**Serine/threonine-protein kinase MRCK alpha (Cdc42bpa), Rattus norvegicus**

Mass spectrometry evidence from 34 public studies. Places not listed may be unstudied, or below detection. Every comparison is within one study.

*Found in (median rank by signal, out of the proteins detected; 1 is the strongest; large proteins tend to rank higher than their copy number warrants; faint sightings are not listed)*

* lateral septum [rank 600 of 3800 (1 study)]
* neurointermediate lobe of pituitary [rank 1200 of 7400 (2 studies, 1100 to 1300)]
* spinal cord [rank 1500 of 6200 (3 studies, 1000 to 3700)]
* hippocampus [rank 1600 of 5000 (6 studies, 1300 to 4000)]
* neocortex [rank 1300 of 3300 (1 study)]
* INS-1 832/13 cells [rank 1500 of 3200 (1 study)]
* cardiomyocytes [rank 2100 of 5500 (1 study)]
* cerebellum molecular layer [rank 2000 of 5100 (1 study)]
* nucleus accumbens [rank 2200 of 5900 (2 studies, 1900 to 2500)]
* cortical neurons [rank 2000 of 4700 (1 study)]
* cerebellar white matter [rank 2200 of 4900 (1 study)]
* medial amygdala [rank 2300 of 4500 (1 study)]
* frontal cortex [rank 2700 of 5800 (2 studies, 2300 to 3200)]
* brain [rank 3000 of 6100 (2 studies, 2700 to 3300)]
* RCS cells [rank 2200 of 3400 (1 study)]
* medial prefrontal cortex [rank 2600 of 4500 (1 study)]
* submandibular gland [rank 2700 of 4700 (1 study)]
* bone marrow mesenchymal stromal cells [rank 3600 of 7300 (1 study)]
* trigeminal ganglion [rank 2900 of 4800 (1 study)]
* glomerulus [rank 3300 of 6200 (1 study)]
* INS-1E cells [rank 4200 of 10000 (1 study)]
* right ventricle [rank 3500 of 5300 (1 study)]
* right atrium [rank 3800 of 5700 (1 study)]
* cultured neuronal cells [rank 3900 of 6300 (1 study)]
* left ventricle [rank 3700 of 5400 (1 study)]
* left atrium [rank 3800 of 5600 (1 study)]
* kidney [rank 4800 of 7600 (2 studies, 4700 to 4900)]
* primitive heart tube [rank 4800 of 7100 (1 study)]

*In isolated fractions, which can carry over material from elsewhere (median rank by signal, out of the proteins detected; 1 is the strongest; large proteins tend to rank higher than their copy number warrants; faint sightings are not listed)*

* L6 myoblasts, membranes [rank 1500 of 6200 (1 study)]

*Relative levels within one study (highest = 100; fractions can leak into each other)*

* fractions of INS-1E cells: cytoplasm 100, whole 58, membranes 55, nucleus 30

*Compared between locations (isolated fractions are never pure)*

* nucleus vs total lysate — Rattus norvegicus INS-1E cells — 2-fold lower (n=3)
* tubules vs glomeruli, after ex vivo perifusion — Rattus norvegicus — 3-fold lower (n=3)

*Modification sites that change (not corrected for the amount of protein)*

* S1613 phosphorylation (O54874): aripiprazole vs untreated — differentiated rat L6 myotubes — 3.5-fold higher (n=4)
* S1616 phosphorylation (O54874): DNP vs untreated — differentiated rat L6 myotubes — 3.2-fold higher (n=4)
* S1616 phosphorylation (O54874): aripiprazole vs untreated — differentiated rat L6 myotubes — 3.8-fold higher (n=4)
* S1629 phosphorylation (O54874): aripiprazole vs untreated — differentiated rat L6 myotubes — quantified only in aripiprazole (n=4)
* S1632 phosphorylation (O54874): aripiprazole vs untreated — differentiated rat L6 myotubes — quantified only in aripiprazole (n=4)
* S1635 phosphorylation (O54874): aripiprazole vs untreated — differentiated rat L6 myotubes — quantified only in aripiprazole (n=4)
* S1651 and/or S1654 phosphorylation (O54874): aripiprazole vs untreated — differentiated rat L6 myotubes — 1.8-fold higher (n=4)
* S1719 phosphorylation (O54874): thapsigargin vs untreated — differentiated rat L6 myotubes — 2.2-fold higher (n=4)
* S1719 phosphorylation (O54874): hyperosmotic stress vs untreated — differentiated rat L6 myotubes — 1.9-fold higher (n=3)